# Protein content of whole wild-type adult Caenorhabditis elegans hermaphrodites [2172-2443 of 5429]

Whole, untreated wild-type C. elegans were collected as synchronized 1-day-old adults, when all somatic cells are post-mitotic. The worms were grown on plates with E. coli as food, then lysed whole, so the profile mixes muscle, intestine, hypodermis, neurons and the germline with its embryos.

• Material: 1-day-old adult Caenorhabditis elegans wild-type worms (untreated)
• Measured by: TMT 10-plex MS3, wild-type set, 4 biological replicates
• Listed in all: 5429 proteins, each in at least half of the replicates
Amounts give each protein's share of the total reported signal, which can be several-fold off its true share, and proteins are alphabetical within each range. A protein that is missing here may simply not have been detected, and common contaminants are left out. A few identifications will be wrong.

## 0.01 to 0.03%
Gene name	Protein name
aakb-2	AMP-Activated Kinase Beta subunit
acly-2	ATP-citrate synthase
afd-1	AFaDin (Actin filament binding protein) homolog
aka-1	A Kinase Anchor protein
alh-5	Aldehyde dehydrogenase
arx-2	Actin-related protein 2
arx-6	Probable actin-related protein 2/3 complex subunit 4
asna-1	ATPase asna-1
asp-2	ASpartyl Protease
B0261.7	Zf-tcix domain-containing protein
B0491.7	Diphthine synthase
C04G2.9	Nematode Specific Peptide family
C04G6.4	Protein TIC
C05D9.3	Uncharacterized integrin beta-like protein C05D9.3
C13B4.1	DOMON domain-containing protein
C18E9.4	NADH dehydrogenase [ubiquinone] 1 beta subcomplex subunit 3
C27F2.10	PCI domain-containing protein 2 homolog
C34C12.8	GrpE protein homolog, mitochondrial
C37H5.5	Nucleolar complex protein 3 homolog
C44H4.4	Chorein N-terminal domain-containing protein
C52B9.4	GOST seven transmembrane domain-containing protein
C55A6.4	DeHydrogenases, Short chain
C56A3.5	Leucine-rich repeat-containing protein
cdc-73	Cell division cycle protein 73
CELE_D1081.7	HTH OST-type domain-containing protein
CELE_D2030.7	C2H2-type domain-containing protein
CELE_F01G4.4	CNH domain-containing protein
CELE_F12F6.1	BEN domain-containing protein
CELE_F17C11.12	Major facilitator superfamily (MFS) profile domain-containing protein
CELE_F25G6.9	Signal recognition particle 14 kDa protein
CELE_F30F8.1	RING-type domain-containing protein
CELE_F35E12.10	CUB-like domain-containing protein
CELE_F35E12.6	CUB-like domain-containing protein
CELE_F36A2.3	Malate dehydrogenase
CELE_F40F8.1	UMP-CMP kinase
CELE_F40F8.11	NADAR domain-containing protein
CELE_F41E6.5	FMN hydroxy acid dehydrogenase domain-containing protein
CELE_F54E12.2	Transcription termination factor 2
CELE_H40L08.1	UBX domain-containing protein
CELE_K07C5.2	NADP-dependent oxidoreductase domain-containing protein
CELE_K09A9.6	Aspartyl/asparaginy/proline hydroxylase domain-containing protein
CELE_K11H12.4	CUB_2 domain-containing protein
CELE_R04F11.3	DNA polymerase delta subunit 3
CELE_R10H10.3	CUB domain-containing protein
CELE_R144.11	DUF5683 domain-containing protein
CELE_T01H8.2	Serine racemase
CELE_T02B11.3	DUF19 domain-containing protein
CELE_T03G6.3	Ectonucleotide pyrophosphatase/phosphodiesterase family member 6
CELE_T04G9.4	L-aminoadipate-semialdehyde dehydrogenase-phosphopantetheinyl transferase
CELE_T05C3.6	PLD phosphodiesterase domain-containing protein
CELE_T06D8.9	Store-operated calcium entry-associated regulatory factor
CELE_T09B4.5	Uncharacterized protein
CELE_T13G4.4	Hcy-binding domain-containing protein
CELE_T19B4.5	Uncharacterized protein
CELE_T20D3.6	HIG1 domain-containing protein
CELE_T21B10.3	THO complex subunit 2
CELE_T23G11.1	Transmembrane protein
CELE_T24A6.20	YitH/HolE acetyltransferase (GNAT) domain-containing protein
CELE_W03F9.4	Choline/carnitine acyltransferase domain-containing protein
CELE_W04C9.2	MICOS complex subunit MIC13
CELE_W04C9.4	Uncharacterized protein
CELE_W05F2.6	RRM domain-containing protein
CELE_W06E11.1	RNB domain-containing protein
CELE_Y105E8A.2	Endoplasmic reticulum lectin 1
CELE_Y17G9B.5	Evolutionarily conserved signaling intermediate in Toll pathway, mitochondrial
CELE_Y37E11B.5	tRNA-dihydrouridine(47) synthase
CELE_Y37E3.11	ethanolamine-phosphate cytidylyltransferase
CELE_Y39A3CL.4	TLDc domain-containing protein
CELE_Y41E3.1	Sulfatase domain-containing protein
CELE_Y44A6D.2	Antitoxin
CELE_Y53F4B.14	Protein PET100 homolog, mitochondrial
CELE_Y54E5A.8	Conserved plasma membrane protein
CELE_Y54F10AR.1	Phosphatidylinositol transfer protein N-terminal domain-containing protein
CELE_Y54G11A.1	PKD_channel domain-containing protein
CELE_Y69E1A.2	Nematode Specific Peptide family
CELE_Y69E1A.5	Phosphatidylethanolamine-binding protein
CELE_Y71F9AR.4	BON domain-containing protein
CELE_Y7A5A.1	Delta(24)-sterol reductase
CELE_ZC506.1	alpha-1,2-Mannosidase
cgp-1	GTP-binding protein cgp-1
chaf-2	CHromatin Assembly Factor
clec-209	C-type LECtin
clec-65	C-type LECtin
clec-83	C-type LECtin
cmtr-1	Cap-specific mRNA (nucleoside-2'-O-)-methyltransferase 1
cnt-1	Arf-GAP with ANK repeat and PH domain-containing protein cnt-1
cogc-4	Conserved oligomeric Golgi complex subunit 4
col-106	COLlagen
col-138	COLlagen
col-19	Cuticle collagen 19
col-90	Putative cuticle collagen 90
cpr-5	Cathepsin B-like cysteine proteinase 5
cri-3	Conserved regulator of innate immunity protein 3
csc-1	Chromosome segregation and cytokinesis defective protein 1
csn-3	COP9 signalosome complex subunit 3
cwc-15	Spliceosome-associated protein CWC15 homolog
cyn-12	Peptidyl-prolyl cis-trans isomerase
daf-15	DAF-15
dcs-1	m7GpppX diphosphatase
ddo-2	D-aspartate oxidase 2
dhp-1	Dihydropyrimidinase 1
dhp-2	Dihydropyrimidinase 2
dhps-1	Deoxyhypusine synthase
dnj-25	Auxilin
dylt-1	DYnein Light chain (Tctex type)
eef-1B.1	Probable elongation factor 1-beta/1-delta 1
efa-6	Exchange factor for Arf-6
efr-3	Protein EFR3 homolog
elc-1	ELongin C
elpc-4	Elongator complex protein 4
erl-1	Erlin
erp-44.2	Endoplasmic reticulum resident protein 44.2
exc-4	Chloride intracellular channel exc-4
F25B5.3	Putative cytosolic 5'-nucleotidase 3
F33H2.3	Acidic leucine-rich nuclear phosphoprotein 32-related protein 1
F36G3.2	Uncharacterized protein F36G3.2
F42H10.6	Putative esterase F42H10.6
F44B9.5	Lipid droplet-regulating VLDL assembly factor AUP1 homolog
F52C9.3	Uncharacterized protein F52C9.3
F54C8.7	Uncharacterized protein F54C8.7
faah-4	Monoglyceride lipase faah-4
fbl-1	Fibulin-1
fmo-3	Flavin-containing monooxygenase
fzy-1	WD repeat-containing protein fzy-1
gad-1	Gastrulation defective protein 1
gcsh-1	Glycine cleavage system H protein
gfat-1	Glutamine-Fructose 6-phosphate AminoTransferase homolog
gld-3	Defective in germ line development protein 3
gln-1	GLutamiNe synthetase (Glutamate-ammonia ligase)
haao-1	3-hydroxyanthranilate 3,4-dioxygenase
hgap-1	Heterodimeric GTPase Activating Protein subunit
hmp-2	HuMPback (Dorsal lumps)
hpo-31	CCA tRNA nucleotidyltransferase 1, mitochondrial
hprt-1	Hypoxanthine PhosphoRibosylTransferase homolog
ilys-5	Invertebrate LYSozyme
ina-1	Integrin alpha ina-1
inft-2	INverted Formin/formin Three-related
isy-1	Protein isy-1
K11H12.1	Putative bolA-like protein K11H12.1
kvs-5	BTB domain-containing protein
lec-9	Galectin
let-355	RNA helicase
let-413	Protein Scribble homolog let-413
lim-9	LIM domain family
lin-10	Protein lin-10
lin-33	Ras-associating domain-containing protein
lin-5	Spindle apparatus protein lin-5
lis-1	Lissencephaly-1 homolog
lpd-5	LiPid Depleted
lys-4	LYSozyme
lys-8	LYSozyme
maa-1	Membrane Associated Acyl-CoA binding protein
mag-1	Protein mago nashi homolog
met-2	Histone-lysine N-methyltransferase met-2
metl-1	tRNA (guanine-N(7)-)-methyltransferase
mlt-3	SAM domain-containing protein
moag-4	Modifier of protein aggregation 4
moc-1	MOlybdenum Cofactor biosynthesis
mog-2	Probable U2 small nuclear ribonucleoprotein A'
morc-1	ATPase morc-1
mrg-1	Mortality factor related protein 1
mrp-7	Multidrug resistance protein mrp-7
mrpl-1	Mitochondrial Ribosomal Protein, Large
mrpl-15	Mitochondrial Ribosomal Protein, Large
mrpl-55	Mitochondrial Ribosomal Protein, Large
mrpl-9	Mitochondrial Ribosomal Protein, Large
mrps-15	Small ribosomal subunit protein uS15m
msh-2	MSH (MutS Homolog) family
msra-1	Methionine Sulfoxide Reductase A
msrp-5	MS Related Protein
nas-11	Zinc metalloproteinase nas-11
nath-10	RNA cytidine acetyltransferase
npp-3	Nuclear Pore complex Protein
nstp-4	UDP-N-acetylglucosamine/UDP-N-acetylgalactosamine transporter nstp-4
nuo-6	NADH Ubiquinone Oxidoreductase
nurf-1	NURF (Nucleosome remodeling factor) complex homolog
obr-4	Oxysterol-binding protein
oxy-5	Uncharacterized protein
pad-1	Protein pad-1
pas-2	Proteasome subunit alpha type-2
paxt-1	Partner of xrn-2 protein 1
pfd-2	Prefoldin subunit 2
pkc-2	Protein kinase C
pno-1	RNA-binding protein pno-1
pptr-1	Serine/threonine-protein phosphatase 2A regulatory subunit pptr-1
pqbp-1.1	PQBP1 (Polyglutamine tract-binding neurodegeneration protein) homolog
pqn-24	Prion-like-(Q/N-rich)-domain-bearing protein
ptps-1	Putative 6-pyruvoyl tetrahydrobiopterin synthase
puf-5	Pumilio domain-containing protein 5
R144.12	Uncharacterized protein R144.12
rab-14	RAB family
rpb-8	Probable DNA-directed RNA polymerases I, II, and III subunit RPABC3
rsks-1	Ribosomal protein S6 kinase beta
samt-1	SAM (S-Adenosyl Methionine) Transporter
scav-3	SCAVenger receptor (CD36 family) related
skr-4	SKp1 Related (Ubiquitin ligase complex component)
smu-1	Smu-1 suppressor of mec-8 and unc-52 protein
snap-29	Soluble NSF attachment protein 29
spas-1	Spastin homolog
spcs-2	Signal peptidase complex subunit 2
spdl-1	Spindly-like protein spdl-1
spk-1	Serine/threonine-protein kinase spk-1
sptl-2	Serine palmitoyltransferase 2
strl-1	Steroidogenic acute regulatory-like protein 1
sup-1	Protein SUP-1
swsn-6	SWI/SNF nucleosome remodeling complex component
szy-20	Suppressor of ZYg-1
T09B9.4	Uncharacterized protein T09B9.4
tag-123	Transmembrane 9 superfamily member
tag-131	Neuferricin homolog
tbcb-1	Tubulin-specific chaperone B
tbh-1	Tyramine beta-hydroxylase
tmem-131	Transmembrane protein 131 homolog
tnc-2	Troponin C, isoform 2
trpp-4	TRansport Protein Particle
trr-1	Transcription-associated protein 1
ttb-1	Transcription initiation factor IIB
ttll-12	Tubulin--tyrosine ligase-like protein 12
ttr-20	TransThyretin-Related family domain
ttr-45	TransThyretin-Related family domain
ttr-46	Transthyretin-like protein 46
uba-2	SUMO-activating enzyme subunit uba-2
uba-5	Ubiquitin-like modifier-activating enzyme 5
ubc-15	UBiquitin Conjugating enzyme
unc-1	Stomatin-like protein UNC-1
unc-101	AP-1 complex subunit mu-1-I
unc-98	Zinc finger protein unc-98
usp-39	Ubiquitin Specific Protease
vps-16	Vacuolar protein sorting-associated protein 16 homolog
vps-18	Vacuolar protein sorting-associated protein 18 homolog
vps-24	Related to yeast Vacuolar Protein Sorting factor
vps-26	Related to yeast Vacuolar Protein Sorting factor
vps-28	Vacuolar protein sorting-associated protein 28 homolog
wdr-12	Ribosome biogenesis protein WDR12 homolog
wdr-4	tRNA (guanine-N(7)-)-methyltransferase non-catalytic subunit
wrk-1	Wrapper/Rega-1/Klingon homolog
xpd-1	XPD (Xeroderma Pigmentosum complementation group D) related
xpo-3	EXPOrtin (Nuclear export receptor)
Y45G12B.2	Zinc finger protein-like 1 homolog
Y92H12BL.1	Threonylcarbamoyladenosine tRNA methylthiotransferase
ZK1127.4	Protein BCCIP homolog
ZK1128.1	Protein arginine methyltransferase NDUFAF7 homolog, mitochondrial

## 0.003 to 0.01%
Symbol	Protein
alkb-8	ALKylated DNA repair protein AlkB homolog
anmt-2	Amine N-MethylTransferase
btf-1	BTAF (TBP-associated factor) homolog
C26B2.7	Cytochrome c oxidase assembly protein COX20, mitochondrial
C27F2.9	JmjC domain-containing protein
C46F11.4	RNA helicase
CELE_F25H9.7	Succinate dehydrogenase assembly factor 3
CELE_F29B9.11	Cytochrome c oxidase polypeptide VIIc
CELE_H14N18.4	Gamma-glutamyltranspeptidase 1
CELE_W02D7.4	aralkylamine N-acetyltransferase
CELE_Y106G6H.14	Osteoclast-stimulating factor 1
CELE_Y111B2A.3	Helicase sen1
CELE_Y17G7B.12	RNA exonuclease 4
CELE_Y42H9AR.1	PDZ GRASP-type domain-containing protein
CELE_Y54E10A.6	B3/B4 tRNA-binding domain-containing protein
CELE_Y55F3AM.9	Ubiquitin carboxyl-terminal hydrolase
CELE_ZK154.1	Apple domain-containing protein
cyn-16	CYclophyliN
dhs-9	DeHydrogenases, Short chain
eea-1	EEA1
frl-1	FRL (Formin Related gene in Leukocytes) homolog
gip-2	Gamma-tubulin interacting protein 2
hmg-3	FACT complex subunit ssrp1-B
htp-3	Him-Three Paralog
lin-28	Protein lin-28
mif-2	MIF (Macrophage migration Inhibitory Factor) related
mtm-3	Phosphatidylinositol-3,5-bisphosphate 3-phosphatase MTMR3
pmp-3	Peroxisomal Membrane Protein related
tag-335	Mannose-1-phosphate guanylyltransferase catalytic subunit beta
tbg-1	Tubulin gamma chain